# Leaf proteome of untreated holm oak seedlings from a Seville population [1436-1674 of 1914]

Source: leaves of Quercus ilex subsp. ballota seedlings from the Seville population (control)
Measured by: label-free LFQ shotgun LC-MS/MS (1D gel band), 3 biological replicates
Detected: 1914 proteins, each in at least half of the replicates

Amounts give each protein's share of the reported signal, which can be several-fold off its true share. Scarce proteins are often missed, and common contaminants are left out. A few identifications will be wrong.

qilexprot_56656 (qilexprot_56656MTSProbable): 19 ppm; qilexprot_68322 (qilexprot_68322NOLChlorophyll): 19 ppm; qilexprot_15059 (qilexprot_15059VIKVH1-interacting): 19 ppm; qilexprot_38867 (qilexprot_38867CRR6Chlororespiratory): 19 ppm, seen in 2 of 3; qilexprot_73055 (qilexprot_73055agdCAlpha-glucosidase3.2.): 19 ppm; qilexprot_36608 (qilexprot_36608At2g15220At2g15220/F15A23): 19 ppm; qilexprot_48145 (qilexprot_48145At5g13030Putative): 19 ppm; qilexprot_53919 (qilexprot_53919RPL2450S): 19 ppm; qilexprot_47373 (qilexprot_47373btf3Nascent): 19 ppm, seen in 2 of 3; qilexprot_65546 (qilexprot_65546At4g39860N-lysine): 19 ppm; qilexprot_16011 (qilexprot_16011fal1ATP-dependent): 19 ppm; qilexprot_12446 (qilexprot_12446At4g22530Putative): 19 ppm; qilexprot_74876 (qilexprot_74876puoPutrescine): 19 ppm; qilexprot_59077 (qilexprot_59077EIF6Eukaryotic): 19 ppm; qilexprot_64586 (qilexprot_64586KAS3B3-oxoacyl-[acyl-carr): 19 ppm; qilexprot_11616 (qilexprot_11616RH38DEAD-box): 18 ppm; qilexprot_49179 (qilexprot_49179ast2Aspartate): 18 ppm; qilexprot_69671 (qilexprot_69671PITHD1Duf1000-domain-cont): 18 ppm, seen in 2 of 3; qilexprot_75824 (qilexprot_75824BCAT3Branched-chain-amino): 18 ppm, seen in 2 of 3; qilexprot_58419 (qilexprot_58419crtHCarotenoid): 18 ppm.
qilexprot_508 (qilexprot_508v1g108798Predicted): 18 ppm; qilexprot_45017 (qilexprot_45017Os01g0237100Os01g0237100): 18 ppm; qilexprot_18001 (qilexprot_18001CYP22Peptidyl-prolyl): 18 ppm; qilexprot_58638 (qilexprot_58638ARAL-arabinokinase2.7.1.4): 18 ppm; qilexprot_42720 (qilexprot_42720prp3Proline): 18 ppm; qilexprot_16551 (qilexprot_16551At5g28590DNA-binding): 18 ppm, seen in 2 of 3; qilexprot_7441 (qilexprot_7441Sb03g029140Putative): 18 ppm; qilexprot_43552 (qilexprot_43552GPX8Probable): 18 ppm; qilexprot_73911 (qilexprot_73911GATAGlutamyl-tRNA(Gln)): 18 ppm; qilexprot_37969 (qilexprot_37969HIDM2-hydroxyisoflavanone): 18 ppm, seen in 2 of 3; qilexprot_50316 (qilexprot_50316PMKPhosphomevalonate): 18 ppm; qilexprot_29034 (qilexprot_29034AGO8Protein): 18 ppm; qilexprot_26928 (qilexprot_26928glsFGlutamate): 18 ppm; qilexprot_67073 (qilexprot_67073ca1Carbonate): 18 ppm, seen in 2 of 3; qilexprot_33898 (qilexprot_33898glysoja_025196Rhodanese/c): 18 ppm; qilexprot_10687 (qilexprot_10687At1g76020At1g76020GO:0003): 18 ppm, seen in 2 of 3; qilexprot_45940 (qilexprot_45940FTRCFerredoxin-thioredoxi): 18 ppm; qilexprot_72757 (qilexprot_72757pdcPyruvate): 18 ppm; qilexprot_55396 (qilexprot_55396T22P22_70Putative): 17 ppm; qilexprot_23807 (qilexprot_23807HistoneGO:0006334nucleoso): 17 ppm, seen in 2 of 3.
qilexprot_42786 (qilexprot_42786ecs2Gamma-glutamylcystein): 17 ppm, seen in 2 of 3; qilexprot_70865 (qilexprot_70865fabG3-ketoacyl-ACP): 17 ppm; qilexprot_45542 (qilexprot_45542gns2Glucan): 17 ppm, seen in 2 of 3; qilexprot_9768 (qilexprot_9768EIF2S3Eukaryotic): 17 ppm; qilexprot_52675 (qilexprot_52675CCT3T-complex): 17 ppm; qilexprot_64242 (qilexprot_64242VIP2Probable): 17 ppm; qilexprot_48469 (qilexprot_48469rpoADNA-directed): 17 ppm; qilexprot_30769 (qilexprot_30769IAR3IAA-amino): 17 ppm; qilexprot_44290 (qilexprot_44290pr10Major): 17 ppm, seen in 2 of 3; qilexprot_38326 (qilexprot_38326HmgclHydroxymethylglutary): 17 ppm; qilexprot_46405 (qilexprot_46405AGD5Probable): 17 ppm; qilexprot_36448 (qilexprot_36448RIN1RuvB-like): 17 ppm; qilexprot_61845 (qilexprot_61845SUI1Translation): 17 ppm; qilexprot_74802 (qilexprot_74802PAT1Anthranilate): 17 ppm; qilexprot_58459 (qilexprot_58459mmsAMethylmalonate-semial): 17 ppm; qilexprot_32144 (qilexprot_32144pdsPhytoene): 17 ppm, seen in 2 of 3; qilexprot_64255 (qilexprot_64255At5g45170At5g45170GO:0015): 17 ppm; qilexprot_1526 (qilexprot_1526PUR1Amidophosphoribosyltra): 17 ppm; qilexprot_19464 (qilexprot_19464UBP1BOligouridylate-bindi): 17 ppm; qilexprot_13321 (qilexprot_13321Sb01g036960Putative): 17 ppm.
qilexprot_32861 (qilexprot_32861cabChlorophyll): 17 ppm, seen in 2 of 3; qilexprot_61723 (qilexprot_61723rsgBZIP): 17 ppm; qilexprot_17009 (qilexprot_17009copdCoatomer): 17 ppm; qilexprot_45781 (qilexprot_45781GALURD-galacturonate): 17 ppm, seen in 2 of 3; qilexprot_19345 (qilexprot_19345BnaA07g32790DBnaA07g32790): 17 ppm; qilexprot_4991 (qilexprot_4991hsp40Heat): 17 ppm, seen in 2 of 3; qilexprot_76076 (qilexprot_76076DDOSTDolichyl-diphosphool): 17 ppm; qilexprot_16383 (qilexprot_16383qorFlavoprotein): 16 ppm; qilexprot_46545 (qilexprot_46545VIP3WD): 16 ppm; qilexprot_36925 (qilexprot_36925rpl560S): 16 ppm, seen in 2 of 3; qilexprot_43354 (qilexprot_43354adkAdenylate): 16 ppm; qilexprot_77377 (qilexprot_77377MENB1): 16 ppm, seen in 2 of 3; qilexprot_74605 (qilexprot_74605acoAPyruvate): 16 ppm; qilexprot_1403 (qilexprot_1403At5g61750Germin-like): 16 ppm; qilexprot_56455 (qilexprot_56455At3g57990Putative): 16 ppm, seen in 2 of 3; qilexprot_48029 (qilexprot_48029ERD7AT3g51250/F24M12_290G): 16 ppm, seen in 2 of 3; qilexprot_32626 (qilexprot_32626ADH6Alcohol): 16 ppm, seen in 2 of 3; qilexprot_52589 (qilexprot_52589SCPL41Carboxypeptidase3.4): 16 ppm; qilexprot_54433 (qilexprot_54433amppAMPP3.4.11.9): 16 ppm; qilexprot_25809 (qilexprot_25809CHICHI5.5.1.6GO:0009813): 16 ppm.
qilexprot_33249 (qilexprot_33249frk1Fructokinase2.7.1.4GO): 16 ppm; qilexprot_964 (qilexprot_964Sb10g028950Putative): 16 ppm; qilexprot_58866 (qilexprot_58866sarsSeryl-tRNA): 16 ppm, seen in 2 of 3; qilexprot_18365 (qilexprot_18365orp1Tryptophan): 16 ppm; qilexprot_15402 (qilexprot_15402Molecular): 16 ppm; qilexprot_67990 (qilexprot_67990clpPATP-dependent): 16 ppm; qilexprot_52953 (qilexprot_52953Sb05g021420Putative): 16 ppm; qilexprot_39190 (qilexprot_39190aldAAldehyde): 16 ppm; qilexprot_3664 (qilexprot_3664trpBTryptophan): 16 ppm; qilexprot_71366 (qilexprot_71366PHB3Prohibitin-3): 16 ppm; qilexprot_19882 (qilexprot_19882AHL3'(2')): 16 ppm, seen in 2 of 3; qilexprot_42203 (qilexprot_42203ald1Aldehyde): 16 ppm, seen in 2 of 3; qilexprot_1937 (qilexprot_1937DKGAAldo/keto): 16 ppm; qilexprot_10746 (qilexprot_10746pi041AHM1(AT): 16 ppm; qilexprot_29984 (qilexprot_29984yfkJLow): 15 ppm; qilexprot_10555 (qilexprot_10555IMPA2Importin): 15 ppm; qilexprot_55698 (qilexprot_55698At5g63970Putative): 15 ppm; qilexprot_7429 (qilexprot_7429MPC4Mitochondrial): 15 ppm; qilexprot_23640 (qilexprot_23640hisGATP): 15 ppm, seen in 2 of 3; qilexprot_10942 (qilexprot_10942Os11g0460900Os11g0460900): 15 ppm, seen in 2 of 3.
qilexprot_78167 (qilexprot_78167MORF2Multiple): 15 ppm; qilexprot_65298 (qilexprot_65298TIC55Protein): 15 ppm; qilexprot_17458 (qilexprot_17458ycdFDehydrogenase/reducta): 15 ppm, seen in 2 of 3; qilexprot_23115 (qilexprot_23115leaLate): 15 ppm; qilexprot_21717 (qilexprot_21717metKS-adenosylmethionine): 15 ppm, seen in 2 of 3; qilexprot_30185 (qilexprot_30185CCD1Carotenoid): 15 ppm; qilexprot_8821 (qilexprot_8821comtCaffeic): 15 ppm; qilexprot_29538 (qilexprot_29538At4g32130ER): 15 ppm, seen in 2 of 3; qilexprot_39301 (qilexprot_39301yitDPhosphosulfolactate): 15 ppm; qilexprot_10831 (qilexprot_10831fggyFGGY): 15 ppm; qilexprot_43471 (qilexprot_43471tyrSTyrosine--tRNA): 15 ppm; qilexprot_36078 (qilexprot_36078DCI1Delta(3): 15 ppm; qilexprot_74499 (qilexprot_74499RPS3A40S): 15 ppm, seen in 2 of 3; qilexprot_38760 (qilexprot_38760Os03g0758900Os03g0758900): 15 ppm; qilexprot_39622 (qilexprot_39622ycf39Uncharacterized): 15 ppm, seen in 2 of 3; qilexprot_31068 (qilexprot_31068cnd41Aspartic): 15 ppm, seen in 2 of 3; qilexprot_63673 (qilexprot_63673hemEUroporphyrinogen): 15 ppm, seen in 2 of 3; qilexprot_13055 (qilexprot_13055tsfElongation): 15 ppm; qilexprot_33905 (qilexprot_33905cnd41Nucleoid): 15 ppm, seen in 2 of 3; qilexprot_39264 (qilexprot_39264grpEProtein): 15 ppm.
qilexprot_20169 (qilexprot_20169eh3Epoxide): 15 ppm, seen in 2 of 3; qilexprot_11499 (qilexprot_11499pfdn2Prefoldin): 15 ppm; qilexprot_62803 (qilexprot_62803NRX1Protein): 15 ppm; qilexprot_7620 (qilexprot_7620pp2CProtein): 15 ppm; qilexprot_38322 (qilexprot_38322acheAcetylcholinesterase3): 15 ppm; qilexprot_966 (qilexprot_966aatAminotransferase): 15 ppm; qilexprot_33069 (qilexprot_33069adh1Cinnamyl): 15 ppm, seen in 2 of 3; qilexprot_34987 (qilexprot_34987bub3Mitotic): 15 ppm; qilexprot_64612 (qilexprot_64612SND1Nuclease): 15 ppm; qilexprot_15990 (qilexprot_15990dee165Putative): 15 ppm; qilexprot_4794 (qilexprot_4794C650ERIPDKPutative): 14 ppm, seen in 2 of 3; qilexprot_36641 (qilexprot_36641RLSB30S): 14 ppm; qilexprot_51708 (qilexprot_51708GRF814-3-3-like): 14 ppm; qilexprot_77548 (qilexprot_77548Sb01g045220Putative): 14 ppm; qilexprot_36090 (qilexprot_36090SODASuperoxide): 14 ppm; qilexprot_64617 (qilexprot_64617ALL1Aldolase): 14 ppm, seen in 2 of 3; qilexprot_30172 (qilexprot_30172CTPA1Carboxyl-terminal-pr): 14 ppm, seen in 2 of 3; qilexprot_67408 (qilexprot_67408cuAOAmine): 14 ppm; qilexprot_65898 (qilexprot_65898idhIsocitrate): 14 ppm; qilexprot_15769 (qilexprot_15769ipK3Inositol-tetrakisphos): 14 ppm.
qilexprot_49393 (qilexprot_49393icdIsocitrate): 14 ppm; qilexprot_5130 (qilexprot_5130cdcDTransitional): 14 ppm, seen in 2 of 3; qilexprot_17981 (qilexprot_17981thrBHomoserine): 14 ppm, seen in 2 of 3; qilexprot_50410 (qilexprot_50410GC1Epimerase): 14 ppm, seen in 2 of 3; qilexprot_22981 (qilexprot_22981PKPyridoxal): 14 ppm; qilexprot_2218 (qilexprot_2218STR11Rhodanese-like): 14 ppm; qilexprot_27175 (qilexprot_27175emb2004Putative): 14 ppm; qilexprot_45472 (qilexprot_45472ilvHAcetolactate): 14 ppm; qilexprot_74221 (qilexprot_74221RH37DEAD-box): 14 ppm; qilexprot_77536 (qilexprot_77536cyp1PPIase5.2.1.8GO:00511): 14 ppm; qilexprot_3439 (qilexprot_3439MTNBPutative): 14 ppm; qilexprot_52125 (qilexprot_52125BnaC04g04760DBnaC04g04760): 14 ppm, seen in 2 of 3; qilexprot_52493 (qilexprot_52493alyTHO): 13 ppm, seen in 2 of 3; qilexprot_31815 (qilexprot_31815trxThioredoxin5.3.4.1): 13 ppm; qilexprot_67914 (qilexprot_67914UVR8Ultraviolet-B): 13 ppm, seen in 2 of 3; qilexprot_59093 (qilexprot_59093ACY1Aminoacylase-13.5.1.1): 13 ppm, seen in 2 of 3; qilexprot_15855 (qilexprot_15855Bel1BEL1GO:0006355): 13 ppm, seen in 2 of 3; qilexprot_77659 (qilexprot_77659PLD1Phospholipase): 13 ppm; qilexprot_52972 (qilexprot_52972UROSUroporphyrinogen-III): 13 ppm, seen in 2 of 3; qilexprot_14781 (qilexprot_14781BTR1Binding): 13 ppm.
qilexprot_51773 (qilexprot_51773aroHPhospho-2-dehydro-3-d): 13 ppm; qilexprot_43228 (qilexprot_43228sahhS-adenosyl-L-homocyst): 13 ppm, seen in 2 of 3; qilexprot_53146 (qilexprot_53146TCM_036009Cobalt): 13 ppm, seen in 2 of 3; qilexprot_68270 (qilexprot_68270pcnProliferating): 13 ppm; qilexprot_46482 (qilexprot_46482PUR2Phosphoribosylamine--): 13 ppm, seen in 2 of 3; qilexprot_56576 (qilexprot_56576ebmGlycosyl): 13 ppm, seen in 2 of 3; qilexprot_55860 (qilexprot_55860impdh1aInosine-5'-monopho): 13 ppm; qilexprot_12194 (qilexprot_12194ADK1Adenosine): 13 ppm, seen in 2 of 3; qilexprot_7482 (qilexprot_7482orfOrf): 13 ppm; qilexprot_46273 (qilexprot_46273At1g04190Carboxylate): 13 ppm; qilexprot_65205 (qilexprot_65205GDPDL4Glycerophosphodiest): 13 ppm, seen in 2 of 3; qilexprot_59966 (qilexprot_59966glysoja_025196Rhodanese/c): 13 ppm, seen in 2 of 3; qilexprot_13362 (qilexprot_13362RCOM_1000560Disease): 13 ppm; qilexprot_32827 (qilexprot_32827KAS): 13 ppm, seen in 2 of 3; qilexprot_59806 (qilexprot_59806gdshGDSL): 13 ppm; qilexprot_25728 (qilexprot_25728ACSF3ACSF3): 13 ppm, seen in 2 of 3; qilexprot_65751 (qilexprot_65751At2g45060At2g45060/T14P1.): 13 ppm, seen in 2 of 3; qilexprot_77361 (qilexprot_77361cgtAGTPase): 13 ppm, seen in 2 of 3; qilexprot_49844 (qilexprot_49844MIND1Putative): 13 ppm; qilexprot_5276 (qilexprot_5276OEP40Chloroplast): 13 ppm.
qilexprot_50467 (qilexprot_50467clpBClpBGO:0009408): 13 ppm, seen in 2 of 3; qilexprot_6476 (qilexprot_6476PPIBPeptidyl-prolyl): 13 ppm, seen in 2 of 3; qilexprot_41607 (qilexprot_41607Os02g0194200Zinc): 12 ppm, seen in 2 of 3; qilexprot_13186 (qilexprot_13186eh2Epoxide): 12 ppm, seen in 2 of 3; qilexprot_11504 (qilexprot_11504TinIPLAT-plant-stress): 12 ppm, seen in 2 of 3; qilexprot_24006 (qilexprot_24006OTU6BOtu): 12 ppm; qilexprot_33423 (qilexprot_33423NPL41NPL4-like): 12 ppm, seen in 2 of 3; qilexprot_34502 (qilexprot_34502uba3NEDD8-activating): 12 ppm; qilexprot_70861 (qilexprot_70861olpThaumatin-like): 12 ppm; qilexprot_49035 (qilexprot_49035Sb06g030240Putative): 12 ppm; qilexprot_52459 (qilexprot_52459YUC10Probable): 12 ppm; qilexprot_28703 (qilexprot_28703COP3Copine): 12 ppm; qilexprot_59964 (qilexprot_59964At1g56500Haloacid): 12 ppm, seen in 2 of 3; qilexprot_45772 (qilexprot_45772tatdn1Putative): 12 ppm, seen in 2 of 3; qilexprot_64637 (qilexprot_64637PGSC0003DMG400018590Putat): 12 ppm; qilexprot_43858 (qilexprot_43858At3g12050Activator): 12 ppm; qilexprot_26015 (qilexprot_26015PHO1Alpha-1): 12 ppm, seen in 2 of 3; qilexprot_60391 (qilexprot_60391GRXS1GlutaredoxinGO:00069): 12 ppm, seen in 2 of 3; qilexprot_37658 (qilexprot_37658At4g09670Uncharacterized): 12 ppm, seen in 2 of 3; qilexprot_6697 (qilexprot_6697PP5Serine/threonine-protei): 12 ppm.
qilexprot_69828 (qilexprot_69828ftsh4FtsH-like): 12 ppm; qilexprot_1508 (qilexprot_1508ABA2Short): 12 ppm; qilexprot_13887 (qilexprot_13887T5J17.30Putative): 12 ppm, seen in 2 of 3; qilexprot_6695 (qilexprot_6695PYL9Abscisic): 12 ppm; qilexprot_19558 (qilexprot_19558drp3Dynamin-related): 12 ppm; qilexprot_22210 (qilexprot_222104CL4-coumarate:coenzyme): 12 ppm; qilexprot_39078 (qilexprot_39078chi3Chalcone-flavonone): 12 ppm, seen in 2 of 3; qilexprot_74129 (qilexprot_74129cyf1Cysteine): 12 ppm, seen in 2 of 3; qilexprot_19896 (qilexprot_19896PDX2Probable): 12 ppm, seen in 2 of 3; qilexprot_76181 (qilexprot_76181hsp17Low): 11 ppm; qilexprot_58302 (qilexprot_58302At1g08370mRNA-decapping): 11 ppm; qilexprot_13479 (qilexprot_13479VTC4Inositol-phosphate): 11 ppm; qilexprot_28857 (qilexprot_28857ppc2Phosphoenolpyruvate): 11 ppm, seen in 2 of 3; qilexprot_72449 (qilexprot_72449Sb07g001010Putative): 11 ppm, seen in 2 of 3; qilexprot_44981 (qilexprot_44981XSP1Cucumisin3.4.21.-): 11 ppm, seen in 2 of 3; qilexprot_78182 (qilexprot_78182At4g32870At4g32870GO:0080): 11 ppm, seen in 2 of 3; qilexprot_22317 (qilexprot_22317PAC1Proteasome): 11 ppm, seen in 2 of 3; qilexprot_56868 (qilexprot_56868pyrOrotidine): 11 ppm, seen in 2 of 3; qilexprot_30191 (qilexprot_30191fdx5Photosynthetic): 11 ppm; qilexprot_63652 (qilexprot_63652NRX1Protein): 11 ppm, seen in 2 of 3.
qilexprot_25951 (qilexprot_25951rcaRubisco): 11 ppm; qilexprot_12556 (qilexprot_12556agd1Arogenate): 11 ppm; qilexprot_30673 (qilexprot_30673thrCThreonine): 11 ppm; qilexprot_42922 (qilexprot_42922ycf23Ycf23): 11 ppm, seen in 2 of 3; qilexprot_11642 (qilexprot_11642SAMS2S-adenosylmethionine): 11 ppm, seen in 2 of 3; qilexprot_78439 (qilexprot_78439iddiIsopentenyl-diphospha): 11 ppm; qilexprot_13719 (qilexprot_13719gapdhGlyceraldehyde): 11 ppm, seen in 2 of 3; qilexprot_76909 (qilexprot_76909At5g42850Thioredoxin-like): 11 ppm, seen in 2 of 3; qilexprot_41370 (qilexprot_41370tlpThaumatin-like): 11 ppm; qilexprot_64434 (qilexprot_64434DNAJ1DnaJ): 11 ppm; qilexprot_31517 (qilexprot_31517purFATase2.4.2.14GO:00096): 11 ppm, seen in 2 of 3; qilexprot_3753 (qilexprot_3753tsfElongation): 11 ppm; qilexprot_52150 (qilexprot_52150CPN1010): 11 ppm, seen in 2 of 3; qilexprot_64576 (qilexprot_64576SF3A1Splicing): 11 ppm, seen in 2 of 3; qilexprot_38617 (qilexprot_38617ECT2Evolutionarily): 11 ppm; qilexprot_14763 (qilexprot_14763NFYC9Nuclear): 11 ppm, seen in 2 of 3; qilexprot_23227 (qilexprot_23227metE5-methyltetrahydropte): 11 ppm, seen in 2 of 3; qilexprot_6516 (qilexprot_6516ip1Soluble): 11 ppm, seen in 2 of 3; qilexprot_8256 (qilexprot_8256yrdcYrdC): 11 ppm, seen in 2 of 3.